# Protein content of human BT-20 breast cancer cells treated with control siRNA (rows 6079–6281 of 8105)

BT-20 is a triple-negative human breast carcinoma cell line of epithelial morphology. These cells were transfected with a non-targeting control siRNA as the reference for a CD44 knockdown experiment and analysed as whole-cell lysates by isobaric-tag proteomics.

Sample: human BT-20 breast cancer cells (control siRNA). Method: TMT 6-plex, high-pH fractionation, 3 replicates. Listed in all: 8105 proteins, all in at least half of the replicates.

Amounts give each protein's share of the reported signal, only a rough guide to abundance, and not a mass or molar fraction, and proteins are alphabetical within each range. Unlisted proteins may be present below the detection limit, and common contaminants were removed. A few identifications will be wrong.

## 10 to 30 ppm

| gene | description |
| --- | --- |
| ABI2 | Abl interactor 2 |
| ABTB3 | Ankyrin repeat- and BTB/POZ domain-containing protein 3 |
| ACSL5 | Long-chain-fatty-acid--CoA ligase 5 |
| ACTR6 | Actin-related protein 6 |
| AGO3 | Protein argonaute-3 |
| ALDH3B1 | Aldehyde dehydrogenase family 3 member B1 |
| ALS2 | Alsin |
| ANKRD40 | Ankyrin repeat domain-containing protein 40 |
| ANKRD44 | Serine/threonine-protein phosphatase 6 regulatory ankyrin repeat subunit B |
| AP1AR | AP-1 complex-associated regulatory protein |
| AP3M2 | AP-3 complex subunit mu-2 |
| APH1A | Gamma-secretase subunit APH-1A |
| ASB1 | Ankyrin repeat and SOCS box protein 1 |
| ASNSD1 | Asparagine synthetase domain-containing protein 1 |
| ATP13A2 | Polyamine-transporting ATPase 13A2 |
| ATP5MJ | ATP synthase F(0) complex subunit j, mitochondrial |
| ATP5MK | ATP synthase F(0) complex subunit k, mitochondrial |
| ATP7B | Copper-transporting ATPase 2 |
| B3GNT2 | N-acetyllactosaminide beta-1,3-N-acetylglucosaminyltransferase 2 |
| BCAR3 | Breast cancer anti-estrogen resistance protein 3 |
| BCL3 | B-cell lymphoma 3 protein |
| BLZF1 | Golgin-45 |
| BRPF3 | Bromodomain and PHD finger-containing protein 3 |
| C12orf57 | Protein C10 |
| C3orf38 | Uncharacterized protein C3orf38 |
| CAMK1D | Calcium/calmodulin-dependent protein kinase type 1D |
| CARD19 | Caspase recruitment domain-containing protein 19 |
| CCDC174 | Coiled-coil domain-containing protein 174 |
| CCDC28A | Coiled-coil domain-containing protein 28A |
| CD99 | CD99 antigen |
| CDKN2C | Cyclin-dependent kinase 4 inhibitor C |
| CELSR1 | Cadherin EGF LAG seven-pass G-type receptor 1 |
| CEP290 | Centrosomal protein of 290 kDa |
| CEP295 | Centrosomal protein of 295 kDa |
| CERS4 | Ceramide synthase 4 |
| CMTM4 | CKLF-like MARVEL transmembrane domain-containing protein 4 |
| CNTNAP3 | Contactin-associated protein-like 3 |
| COQ10B | Coenzyme Q-binding protein COQ10 homolog B, mitochondrial |
| COX20 | Cytochrome c oxidase assembly protein COX20, mitochondrial |
| COX6A1 | Cytochrome c oxidase subunit 6A1, mitochondrial |
| CSGALNACT1 | Chondroitin sulfate N-acetylgalactosaminyltransferase 1 |
| CYTH1 | Cytohesin-1 |
| DAB2 | Disabled homolog 2 |
| DCAF4 | DDB1- and CUL4-associated factor 4 |
| DCP1B | mRNA-decapping enzyme 1B |
| DDO | D-aspartate oxidase |
| DEGS1 | Sphingolipid delta(4)-desaturase DES1 |
| DHRS11 | Dehydrogenase/reductase SDR family member 11 |
| DHRS13 | Dehydrogenase/reductase SDR family member 13 |
| DHX32 | Putative pre-mRNA-splicing factor ATP-dependent RNA helicase DHX32 |
| DMPK | Myotonin-protein kinase |
| DNAJC30 | DnaJ homolog subfamily C member 30, mitochondrial |
| DNASE1L1 | Deoxyribonuclease-1-like 1 |
| DNLZ | DNL-type zinc finger protein |
| DPCD | Protein DPCD |
| DTL | Denticleless protein homolog |
| EFS | Embryonal Fyn-associated substrate |
| EMC6 | ER membrane protein complex subunit 6 |
| ENKD1 | Enkurin domain-containing protein 1 |
| EPC1 | Enhancer of polycomb homolog 1 |
| ERCC1 | DNA excision repair protein ERCC-1 |
| ETNK1 | Ethanolamine kinase 1 |
| FAIM | Fas apoptotic inhibitory molecule 1 |
| FAM234A | Protein FAM234A |
| FANCA | Fanconi anemia group A protein |
| FLYWCH2 | FLYWCH family member 2 |
| GBA2 | Non-lysosomal glucosylceramidase |
| GEMIN6 | Gem-associated protein 6 |
| GEMIN8 | Gem-associated protein 8 |
| GEN1 | Flap endonuclease GEN homolog 1 |
| GORAB | RAB6-interacting golgin |
| GRPEL2 | GrpE protein homolog 2, mitochondrial |
| GTF2H3 | General transcription factor IIH subunit 3 |
| GZF1 | GDNF-inducible zinc finger protein 1 |
| HCFC2 | Host cell factor 2 |
| HIKESHI | Protein Hikeshi |
| HSD3B1 | 3 beta-hydroxysteroid dehydrogenase/Delta 5-->4-isomerase type 1 |
| IBTK | Inhibitor of Bruton tyrosine kinase |
| IFIT5 | Interferon-induced protein with tetratricopeptide repeats 5 |
| IFT56 | Intraflagellar transport protein 56 |
| ILRUN | Protein ILRUN |
| IRF2 | Interferon regulatory factor 2 |
| ISCA1 | Iron-sulfur cluster assembly 1 homolog, mitochondrial |
| KAT14 | Cysteine-rich protein 2-binding protein |
| KAT5 | Histone acetyltransferase KAT5 |
| KIAA0513 | Uncharacterized protein KIAA0513 |
| KIF3C | Kinesin-like protein KIF3C |
| LAGE3 | EKC/KEOPS complex subunit LAGE3 |
| LCOR | Ligand-dependent corepressor |
| LLPH | Protein LLP homolog |
| LMTK2 | Serine/threonine-protein kinase LMTK2 |
| MANEA | Glycoprotein endo-alpha-1,2-mannosidase |
| MAPDA | N6-Methyl-AMP deaminase |
| MAPK7 | Mitogen-activated protein kinase 7 |
| MCM10 | Protein MCM10 homolog |
| MED18 | Mediator of RNA polymerase II transcription subunit 18 |
| MED28 | Mediator of RNA polymerase II transcription subunit 28 |
| MED7 | Mediator of RNA polymerase II transcription subunit 7 |
| METTL2B | tRNA N(3)-cytidine methyltransferase METTL2B |
| MFSD5 | Molybdate-anion transporter |
| MKNK1 | MAP kinase-interacting serine/threonine-protein kinase 1 |
| MLST8 | Target of rapamycin complex subunit LST8 |
| MRC2 | C-type mannose receptor 2 |
| MRPL14 | Large ribosomal subunit protein uL14m |
| MRPL52 | Large ribosomal subunit protein mL52 |
| MTERF4 | Transcription termination factor 4, mitochondrial |
| MX1 | Interferon-induced GTP-binding protein Mx1 |
| MZT2B | Mitotic-spindle organizing protein 2B |
| NAA40 | N-alpha-acetyltransferase 40 |
| NAF1 | H/ACA ribonucleoprotein complex non-core subunit NAF1 |
| NEK1 | Serine/threonine-protein kinase Nek1 |
| NFKBIB | NF-kappa-B inhibitor beta |
| NIPA1 | Magnesium transporter NIPA1 |
| NME2P1 | Putative nucleoside diphosphate kinase |
| NRDE2 | Nuclear exosome regulator NRDE2 |
| NSMAF | Protein FAN |
| NTHL1 | Endonuclease III-like protein 1 |
| NUFIP1 | FMR1-interacting protein NUFIP1 |
| NUS1 | Dehydrodolichyl diphosphate synthase complex subunit NUS1 |
| OXSM | 3-oxoacyl-[acyl-carrier-protein] synthase, mitochondrial |
| P3H4 | Endoplasmic reticulum protein SC65 |
| PABIR2 | PABIR family member 2 |
| PASD1 | Circadian clock protein PASD1 |
| PCMTD1 | Protein-L-isoaspartate O-methyltransferase domain-containing protein 1 |
| PDCD4 | Programmed cell death protein 4 |
| PDCD7 | Programmed cell death protein 7 |
| PDZD8 | PDZ domain-containing protein 8 |
| PGM2L1 | Glucose 1,6-bisphosphate synthase |
| PHF21A | PHD finger protein 21A |
| PHTF1 | Protein PHTF1 |
| PI4K2B | Phosphatidylinositol 4-kinase type 2-beta |
| PIAS2 | E3 SUMO-protein ligase PIAS2 |
| PIGQ | Phosphatidylinositol N-acetylglucosaminyltransferase subunit Q |
| PIGU | GPI-anchor transamidase component PIGU |
| PLEKHA3 | Pleckstrin homology domain-containing family A member 3 |
| PMF1 | Polyamine-modulated factor 1 |
| PNPLA2 | Patatin-like phospholipase domain-containing protein 2 |
| POLE2 | DNA polymerase epsilon subunit 2 |
| POLK | DNA polymerase kappa |
| POLR2I | DNA-directed RNA polymerase II subunit RPB9 |
| PPP1R11 | E3 ubiquitin-protein ligase PPP1R11 |
| PPP1R12B | Protein phosphatase 1 regulatory subunit 12B |
| PPP1R9A | Neurabin-1 |
| PRR15 | Proline-rich protein 15 |
| PRSS23 | Serine protease 23 |
| PTCD2 | Pentatricopeptide repeat-containing protein 2, mitochondrial |
| RAP1GAP2 | Rap1 GTPase-activating protein 2 |
| RELL1 | RELT-like protein 1 |
| RFXAP | Regulatory factor X-associated protein |
| RGS19 | Regulator of G-protein signaling 19 |
| RNF31 | E3 ubiquitin-protein ligase RNF31 |
| RPAIN | RPA-interacting protein |
| SACS | Sacsin |
| SARG | Specifically androgen-regulated gene protein |
| SCAPER | S phase cyclin A-associated protein in the endoplasmic reticulum |
| SDCCAG8 | Serologically defined colon cancer antigen 8 |
| SDR39U1 | Epimerase family protein SDR39U1 |
| SIPA1 | Signal-induced proliferation-associated protein 1 |
| SKA1 | SKA complex subunit 1 |
| SLC11A2 | Natural resistance-associated macrophage protein 2 |
| SLC1A3 | Excitatory amino acid transporter 1 |
| SLC25A16 | Solute carrier family 25 member 16 |
| SLC25A26 | Mitochondrial S-adenosylmethionine carrier protein |
| SLC2A10 | Solute carrier family 2, facilitated glucose transporter member 10 |
| SLC49A4 | Solute carrier family 49 member 4 |
| SMAP2 | Stromal membrane-associated protein 2 |
| SMARCAL1 | SWI/SNF-related matrix-associated actin-dependent regulator of chromatin subfamily A-like protein 1 |
| SMPD1 | Sphingomyelin phosphodiesterase |
| SMURF1 | E3 ubiquitin-protein ligase SMURF1 |
| SNIP1 | Smad nuclear-interacting protein 1 |
| SP4 | Transcription factor Sp4 |
| SPHK1 | Sphingosine kinase 1 |
| SPIN2A | Spindlin-2A |
| STON2 | Stonin-2 |
| TBC1D22A | TBC1 domain family member 22A |
| TBPL1 | TATA box-binding protein-like 1 |
| TCF12 | Transcription factor 12 |
| TIGD2 | Tigger transposable element-derived protein 2 |
| TIMM8A | Mitochondrial import inner membrane translocase subunit Tim8 A |
| TIMP1 | Metalloproteinase inhibitor 1 |
| TLCD3A | TLC domain-containing protein 3A |
| TM7SF3 | Transmembrane 7 superfamily member 3 |
| TMEM260 | Protein O-mannosyl-transferase TMEM260 |
| TMEM87B | Transmembrane protein 87B |
| TPST2 | Protein-tyrosine sulfotransferase 2 |
| TRIT1 | tRNA dimethylallyltransferase |
| TTC39B | Tetratricopeptide repeat protein 39B |
| TTC39C | Tetratricopeptide repeat protein 39C |
| TTN | Titin |
| UAP1L1 | UDP-N-acetylhexosamine pyrophosphorylase-like protein 1 |
| UBP1 | Upstream-binding protein 1 |
| UQCC4 | Ubiquinol-cytochrome c reductase complex assembly factor 4 |
| VPS54 | Vacuolar protein sorting-associated protein 54 |
| WDR7 | WD repeat-containing protein 7 |
| ZBTB8OS | Protein archease |
| ZDHHC3 | Palmitoyltransferase ZDHHC3 |
| ZNF428 | Zinc finger protein 428 |
| ZNF668 | Zinc finger protein 668 |
| ZNF765 | Zinc finger protein 765 |
| ZNRF1 | E3 ubiquitin-protein ligase ZNRF1 |
| ZWINT | Outer kinetochore KNL1 complex subunit ZWINT |
| ZXDC | Zinc finger protein ZXDC |
| ZYG11B | Protein zyg-11 homolog B |